# SHROOM2 (Shroom family member 2), Canis lupus

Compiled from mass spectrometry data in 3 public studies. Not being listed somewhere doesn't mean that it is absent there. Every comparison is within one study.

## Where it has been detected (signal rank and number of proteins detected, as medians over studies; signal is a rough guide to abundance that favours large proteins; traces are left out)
• endothelial colony-forming cells — rank 890 of 7200 (1 study)

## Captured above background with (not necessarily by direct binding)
• streptavidin pull-downs from canine MDCK cells stably expressing OSBP-TurboID-HA vs streptavidin pull-downs from wild-type canine MDCK cells without TurboID | OSBP-TurboID vs wild-type cells without TurboID | quantified only in DMSO (n=3)
• streptavidin pull-downs of APEX2 proximity-labelled proteins from MDCK-II cells | Pals1-APEX2-EGFP with H2O2 (0 min) vs no-peroxide control | quantified only in Pals1 0 min (n=3)